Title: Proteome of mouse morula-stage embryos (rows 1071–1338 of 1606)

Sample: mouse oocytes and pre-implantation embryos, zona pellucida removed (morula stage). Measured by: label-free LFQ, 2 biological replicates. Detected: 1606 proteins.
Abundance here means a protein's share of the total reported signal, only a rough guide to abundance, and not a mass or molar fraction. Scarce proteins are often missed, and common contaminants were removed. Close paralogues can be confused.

Atad1 [Q9D5T0]: 31 ppm; Armc1 [Q9D7A8]: 31 ppm; Ncbp1 [Q3UYV9]: 31 ppm; Zw10 [O54692]: 31 ppm; Bola2 [Q8BGS2]: 31 ppm; Bpnt1 [Q9Z0S1]: 31 ppm; Pik3r4 [Q8VD65]: 31 ppm; Abcb6 [Q9DC29]: 31 ppm; Cgn [P59242]: 31 ppm; Sgta [Q8BJU0]: 31 ppm.
Rfk [Q8CFV9]: 30 ppm, found in 1 of 2; Afdn [Q9QZQ1]: 30 ppm; Glo1 [Q9CPU0]: 30 ppm, found in 1 of 2; Erp29 [P57759]: 30 ppm, found in 1 of 2; Cdh1 [P09803]: 30 ppm; Slc3a2 [P10852]: 30 ppm; Igf2bp1 [O88477]: 30 ppm; Paip1 [Q8VE62]: 30 ppm; Eif1b [Q9CXU9]: 30 ppm; Elac2 [Q80Y81]: 30 ppm.
Sec23a [Q01405]: 30 ppm; Pbdc1 [Q9D0B6]: 30 ppm; Mtx1 [P47802]: 30 ppm; Ap1m2 [Q9WVP1]: 30 ppm; Trnt1 [Q8K1J6]: 30 ppm; Tcea1 [P10711]: 30 ppm; Ifit1 [Q64282]: 29 ppm; Parl [Q5XJY4]: 29 ppm; Hikeshi [Q9DD02]: 29 ppm; Abce1 [P61222]: 29 ppm.
Rrm1 [P07742]: 29 ppm; Slc5a6 [Q5U4D8]: 29 ppm; Mtrex [Q9CZU3]: 29 ppm; Tlr13 [Q6R5N8]: 29 ppm, found in 1 of 2; Osbp [Q3B7Z2]: 29 ppm; Capn1 [O35350]: 29 ppm; Cdc5l [Q6A068]: 29 ppm; Ndufv1 [Q91YT0]: 29 ppm; Pmm2 [Q9Z2M7]: 29 ppm; Eif4b [Q8BGD9]: 29 ppm.
Ndufa12 [Q7TMF3]: 28 ppm; Ssr4 [Q62186]: 28 ppm; Nans [Q99J77]: 28 ppm; Manf [Q9CXI5]: 28 ppm; Elmod2 [Q8BGF6]: 28 ppm, found in 1 of 2; Tcl1b2 [P56841]: 28 ppm; Arl1 [P61211]: 28 ppm, found in 1 of 2; Ester hydrolase C11orf54 homolog (Q91V76): 28 ppm; Cth [Q8VCN5]: 28 ppm; Coasy [Q9DBL7]: 28 ppm.
U2af2 [P26369]: 28 ppm; Ctps2 [P70303]: 28 ppm; Tyms [P07607]: 28 ppm; Lamtor3 [O88653]: 28 ppm; Agps [Q8C0I1]: 27 ppm; Usp10 [P52479]: 27 ppm; Eif3j1/Eif3j2 [Q3UGC7]: 27 ppm; Pitpna [P53810]: 27 ppm; Bzw2 [Q91VK1]: 27 ppm; Rrm2b [Q6PEE3]: 27 ppm.
Wdr43 [Q6ZQL4]: 27 ppm; Relch [Q148V7]: 27 ppm; Ppp6c [Q9CQR6]: 27 ppm; Csnk2a2 [O54833]: 27 ppm; Pigs [Q6PD26]: 27 ppm; Stag2 [O35638]: 27 ppm; Grwd1 [Q810D6]: 27 ppm; Sf3a3 [Q9D554]: 26 ppm; Ppp2r2a [Q6P1F6]: 26 ppm; Twf1 [Q91YR1]: 26 ppm.
Oxct1 [Q9D0K2]: 26 ppm; Mpst [Q99J99]: 26 ppm; Stat3 [P42227]: 26 ppm, found in 1 of 2; Gstk1 [Q9DCM2]: 26 ppm; Cpne1 [Q8C166]: 26 ppm; Myh10 [Q61879]: 26 ppm; Bsg [P18572]: 26 ppm; Atp6v1d [P57746]: 26 ppm; Lhpp [Q9D7I5]: 26 ppm; Map2k1 [P31938]: 26 ppm.
Wtap [Q9ER69]: 26 ppm; Ythdf2 [Q91YT7]: 25 ppm; Atl3 [Q91YH5]: 25 ppm; G3bp1 [P97855]: 25 ppm, found in 1 of 2; Septin7 [O55131]: 25 ppm, found in 1 of 2; Atp5if1 [O35143]: 25 ppm, found in 1 of 2; Kpna3 [O35344]: 25 ppm; Pik3cd [O35904]: 25 ppm; Eif2b1 [Q99LC8]: 25 ppm; Timm9 [Q9WV98]: 25 ppm, found in 1 of 2.
Wdr3 [Q8BHB4]: 25 ppm; Ptbp2 [Q91Z31]: 25 ppm; Abcd3 [P55096]: 25 ppm; Pdcd6 [P12815]: 25 ppm; Nat10 [Q8K224]: 25 ppm; Fkbp1a [P26883]: 25 ppm, found in 1 of 2; Rplp1 [P47955]: 24 ppm, found in 1 of 2; Dcp1a [Q91YD3]: 24 ppm; Gm2a [Q60648]: 24 ppm, found in 1 of 2; Rab8a [P55258]: 24 ppm.
Ankfy1 [Q810B6]: 24 ppm; Drg2 [Q9QXB9]: 24 ppm; Fkbp2 [P45878]: 24 ppm, found in 1 of 2; Skic8 [Q9ERF3]: 24 ppm; Gsta1/Gsta2 [P13745]: 24 ppm, found in 1 of 2; Yars1 [Q91WQ3]: 24 ppm; Dad1 [P61804]: 24 ppm, found in 1 of 2; Dync1i2 [O88487]: 24 ppm; Hyou1 [Q9JKR6]: 24 ppm; Nrbp1 [Q99J45]: 23 ppm.
Srp68 [Q8BMA6]: 23 ppm; Vars1 [Q9Z1Q9]: 23 ppm; Cttn [Q60598]: 23 ppm; Ap2m1 [P84091]: 23 ppm, found in 1 of 2; Pabpn1 [Q8CCS6]: 23 ppm; Mta3/Mta1 [Q924K8]: 23 ppm; Ndufa8 [Q9DCJ5]: 23 ppm; Tsfm [Q9CZR8]: 23 ppm; Dynll1 [P63168]: 23 ppm, found in 1 of 2; Snrpa1 [P57784]: 23 ppm, found in 1 of 2.
Ptma [P26350]: 23 ppm, found in 1 of 2; Nono [Q99K48]: 22 ppm; Vps4a [Q8VEJ9]: 22 ppm; Crabp2 [P22935]: 22 ppm, found in 1 of 2; Man2c1 [Q91W89]: 22 ppm; Rrp9 [Q91WM3]: 22 ppm; Ctnnd1 [P30999]: 22 ppm; Rab5b [P61021]: 22 ppm; Snd1 [Q78PY7]: 22 ppm; Prpf19 [Q99KP6]: 22 ppm, found in 1 of 2.
Ndufb10 [Q9DCS9]: 22 ppm; Polr1c [P52432]: 22 ppm; Napa [Q9DB05]: 22 ppm; Ndufs8 [Q8K3J1]: 22 ppm; Dnajb4 [Q9D832]: 22 ppm, found in 1 of 2; Znf622 [Q91VY9]: 22 ppm; Pdia4 [P08003]: 22 ppm; Ap2s1 [P62743]: 21 ppm, found in 1 of 2; Atad3a [Q925I1]: 21 ppm; Naa15 [Q80UM3]: 21 ppm.
RtcA [Q9D7H3]: 21 ppm; Mob1b [Q8BPB0]: 21 ppm, found in 1 of 2; Acyp1 [P56376]: 21 ppm; Ube3a [O08759]: 21 ppm; Pfas [Q5SUR0]: 21 ppm; Txndc17 [Q9CQM5]: 21 ppm, found in 1 of 2; Ubl4a [P21126]: 21 ppm; Wdr77 [Q99J09]: 20 ppm; Puf60 [Q3UEB3]: 20 ppm, found in 1 of 2; Ndufb4 [Q9CQC7]: 20 ppm.
Prmt5 [Q8CIG8]: 20 ppm, found in 1 of 2; Coa7 [Q921H9]: 20 ppm, found in 1 of 2; Nup133 [Q8R0G9]: 19 ppm; Hmgcs1 [Q8JZK9]: 19 ppm, found in 1 of 2; Ppih [Q9D868]: 19 ppm; Zc3h15 [Q3TIV5]: 19 ppm; Cpne3 [Q8BT60]: 19 ppm; Dctn1 [O08788]: 19 ppm; Edf1 [Q9JMG1]: 19 ppm, found in 1 of 2; Btrc [Q3ULA2]: 19 ppm.
Crk [Q64010]: 19 ppm, found in 1 of 2; Ubfd1 [Q78JW9]: 18 ppm, found in 1 of 2; Otud6b [Q8K2H2]: 18 ppm; Renbp [P82343]: 18 ppm; Ndufa9 [Q9DC69]: 18 ppm; Dnajb1 [Q9QYJ3]: 18 ppm; Ddi2 [A2ADY9]: 18 ppm, found in 1 of 2; U2af1/U2af1l4 [Q9D883]: 18 ppm; Vma12 [Q5SYH2]: 18 ppm, found in 1 of 2; Polr1a [O35134]: 18 ppm.
Ppfibp2 [O35711]: 18 ppm; Brox [Q8K2Q7]: 18 ppm; Pgm2 [Q7TSV4]: 18 ppm; Lactb [Q9EP89]: 18 ppm; Esyt1 [Q3U7R1]: 18 ppm; Rbm14 [Q8C2Q3]: 18 ppm, found in 1 of 2; Gdi1 [P50396]: 18 ppm; Ilf2 [Q9CXY6]: 18 ppm, found in 1 of 2; Ostf1 [Q62422]: 17 ppm, found in 1 of 2; Rnmt [Q9D0L8]: 17 ppm, found in 1 of 2.
Thnsl1 [Q8BH55]: 17 ppm; Ezh2 [Q61188]: 17 ppm; Tomm22 [Q9CPQ3]: 17 ppm, found in 1 of 2; Erlin2/Erlin1 [Q8BFZ9]: 17 ppm; Picalm [Q7M6Y3]: 17 ppm; Golga2 [Q921M4]: 17 ppm; Tra2a [Q6PFR5]: 17 ppm; Acads [Q07417]: 17 ppm, found in 1 of 2; Xpo5 [Q924C1]: 16 ppm; Bcas2 [Q9D287]: 16 ppm.
Cox5b [P19536]: 16 ppm, found in 1 of 2; Znf207 [Q9JMD0]: 16 ppm; Bin2 [D3Z6Q9]: 16 ppm; Hpdl [Q8K248]: 16 ppm; Ndufb7 [Q9CR61]: 16 ppm; Plpbp [Q9Z2Y8]: 16 ppm; Samhd1 [Q60710]: 16 ppm; Ndufb8 [Q9D6J5]: 16 ppm, found in 1 of 2; Ptpn11 [P35235]: 16 ppm, found in 1 of 2; Atp5mk [Q78IK2]: 16 ppm, found in 1 of 2.
Lancl2 [Q9JJK2]: 16 ppm; Las1l [A2BE28]: 15 ppm; Nae1 [Q8VBW6]: 15 ppm; Mrpl22 [Q8BU88]: 15 ppm, found in 1 of 2; Iah1 [Q9DB29]: 15 ppm, found in 1 of 2; Ndufa10 [Q99LC3]: 15 ppm; Ssb [P32067]: 15 ppm; Rras2 [P62071]: 15 ppm, found in 1 of 2; Amdhd2 [Q8JZV7]: 15 ppm; Nup155 [Q99P88]: 15 ppm.
Trmt112 [Q9DCG9]: 15 ppm, found in 1 of 2; Vti1b [O88384]: 15 ppm, found in 1 of 2; Pmpca [Q9DC61]: 15 ppm; Mtarc2 [Q922Q1]: 15 ppm; Usp30 [Q3UN04]: 15 ppm; Uqcc2 [Q9CQY6]: 15 ppm, found in 1 of 2; Psmd10 [Q9Z2X2]: 15 ppm, found in 1 of 2; Snx9 [Q91VH2]: 15 ppm, found in 1 of 2; Kif5b [Q61768]: 15 ppm, found in 1 of 2; Ppm1g [Q61074]: 15 ppm, found in 1 of 2.
Timm13 [P62075]: 15 ppm, found in 1 of 2; Eefsec [Q9JHW4]: 14 ppm; Lpin2 [Q99PI5]: 14 ppm, found in 1 of 2; Acsf2 [Q8VCW8]: 14 ppm; Hnrnpul2 [Q00PI9]: 14 ppm, found in 1 of 2; Pmpcb [Q9CXT8]: 14 ppm, found in 1 of 2; Psmd14 [O35593]: 14 ppm, found in 1 of 2; Ppp4c [P97470]: 14 ppm; Gpat3 [Q8C0N2]: 14 ppm, found in 1 of 2; Snrpe [P62305]: 14 ppm, found in 1 of 2.
Nif3l1 [Q9EQ80]: 14 ppm; Hk1 [P17710]: 14 ppm; Tsr1 [Q5SWD9]: 14 ppm, found in 1 of 2; Abcf2 [Q99LE6]: 14 ppm, found in 1 of 2; Adpgk [Q8VDL4]: 14 ppm, found in 1 of 2; Gorasp2 [Q99JX3]: 14 ppm, found in 1 of 2; Uqcrq [Q9CQ69]: 14 ppm, found in 1 of 2; Prxl2a [Q9CYH2]: 14 ppm, found in 1 of 2; Dkc1 [Q9ESX5]: 14 ppm; Pithd1 [Q8BWR2]: 14 ppm, found in 1 of 2.
Pym1 [Q8CHP5]: 14 ppm, found in 1 of 2; Nudt7 [Q99P30]: 14 ppm, found in 1 of 2; Trip12 [G5E870]: 14 ppm; Ybx3 [Q9JKB3]: 14 ppm, found in 1 of 2; Rfpl4a [Q8VH31]: 14 ppm, found in 1 of 2; Pum3 [Q8BKS9]: 14 ppm, found in 1 of 2; Psmb7 [P70195]: 13 ppm; Them4 [Q3UUI3]: 13 ppm; Lbr [Q3U9G9]: 13 ppm, found in 1 of 2; Mfn1 [Q811U4]: 13 ppm.
Mtfr2 [Q8VED8]: 13 ppm; Fdps [Q920E5]: 13 ppm; Odf1 [Q61999]: 13 ppm, found in 1 of 2; Polr2e [Q80UW8]: 13 ppm, found in 1 of 2; Yme1l1 [O88967]: 13 ppm, found in 1 of 2; Ube2c [Q9D1C1]: 13 ppm, found in 1 of 2; Dhrs1 [Q99L04]: 13 ppm, found in 1 of 2; Lypla2 [Q9WTL7]: 13 ppm, found in 1 of 2; Trappc5 [Q9CQA1]: 13 ppm, found in 1 of 2; Glod4 [Q9CPV4]: 13 ppm, found in 1 of 2.
Gmfb [Q9CQI3]: 13 ppm; Rbm3 [O89086]: 13 ppm, found in 1 of 2; Naxd [Q9CZ42]: 13 ppm, found in 1 of 2; Ranbp2 [Q9ERU9]: 13 ppm; Dnajc21 [E9Q8D0]: 13 ppm, found in 1 of 2; Trip13 [Q3UA06]: 13 ppm, found in 1 of 2; Rraga [Q80X95]: 13 ppm; Hspbp1 [Q99P31]: 13 ppm.